## Oryza sativa HGO – Homogentisate 1,2-dioxygenase

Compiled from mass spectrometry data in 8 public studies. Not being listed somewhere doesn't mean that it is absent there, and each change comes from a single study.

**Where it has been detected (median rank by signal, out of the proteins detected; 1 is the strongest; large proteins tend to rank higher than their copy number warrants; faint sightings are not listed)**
* seed; #1500 of 6000 (1 study)
* leaf; #2000 of 6800 (6 studies, 810 to 2900)
* seedling; #2100 of 4200 (1 study)
* shoot (Oryza sativa with Rhizoctonia solani); #3000 of 4300 (1 study)